Labeo rohita Disulfide-isomerase isoform X2 (ROHU_002635)

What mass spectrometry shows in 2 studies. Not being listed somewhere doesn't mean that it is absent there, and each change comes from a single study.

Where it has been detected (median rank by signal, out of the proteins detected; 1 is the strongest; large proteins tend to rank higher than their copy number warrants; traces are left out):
- kidney (Labeo rohita with Edwardsiella tarda)  rank 100 of 660 (1 study)
- kidney  rank 280 of 820 (1 study)
- intestine  rank 920 of 2000 (1 study)